## metG (Methionine--tRNA ligase) in Bordetella pertussis

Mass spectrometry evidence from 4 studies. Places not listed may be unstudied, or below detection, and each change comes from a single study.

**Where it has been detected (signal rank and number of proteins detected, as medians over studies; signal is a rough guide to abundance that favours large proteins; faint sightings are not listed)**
• cultured cells [rank 280 of 1500 (4 studies, 120 to 550)]

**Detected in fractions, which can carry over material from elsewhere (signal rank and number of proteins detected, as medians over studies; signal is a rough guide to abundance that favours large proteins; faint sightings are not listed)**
• cultured cells, culture medium [rank 150 of 710 (1 study)]

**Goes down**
• iron-depleted vs iron-replete medium, wild type — Bordetella pertussis Tohama I cultured in Steiner-Scholte medium — 3.3x (n=4)
• iron-depleted vs iron-replete medium, hfq mutant — Bordetella pertussis Tohama I cultured in Steiner-Scholte medium — 2.6x (n=4)